Polar metabolites in softneck garlic cloves (Allium sativum)

Cloves of softneck garlic bought from grocery stores were chopped, freeze-dried and ground into powder. Polar metabolites were measured by hydrophilic-interaction LC-MS in negative ion mode, which suits organic acids, sugars and other anionic compounds. Garlic's characteristic sulfur compounds are not well captured by this method.

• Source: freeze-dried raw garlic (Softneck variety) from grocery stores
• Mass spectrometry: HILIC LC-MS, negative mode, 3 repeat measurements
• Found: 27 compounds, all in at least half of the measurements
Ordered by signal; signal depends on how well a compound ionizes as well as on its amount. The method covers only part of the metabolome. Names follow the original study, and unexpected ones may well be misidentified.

• Malic acid
• Sucrose
• Ribonic acid
• Malonic acid
• Pentonic acid (tentative)
• myo-Inositol
• 2-Oxoglutaric acid
• Erythronic acid (tentative)
• N-Acetylalanine
• N-Acetylaspartic acid
• Lyxonic acid
• Isocitric lactone
• Gulonic acid (tentative)
• Glycerophosphoglycerol
• Fumaric acid
• Methylsuccinic acid
• 3-Deoxy-D-manno-octulosonic acid
• Glycerophosphoinositol (tentative)
• 2,4-Dihydroxybutyric acid
• 2-Hydroxyadipic acid
• 3-Methylglutaric acid or 2-Methylglutaric acid
• 3-Methyl-2-oxobutanoic acid
• 3-Methylglutaconic acid
• 3-Hydroxyisobutyric acid
• UDP-glucose
• UDP-N-acetylglucosamine or UDP-N-acetylgalactosamine
• S-Sulfocysteine

Malic acid and sucrose give the strongest signals, followed by sugar acids such as ribonic acid and by myo-inositol. Glycerophosphoglycerol and glycerophosphoinositol are breakdown products of membrane phospholipids. S-sulfocysteine, a sulfur-containing amino acid derivative, appears near the bottom.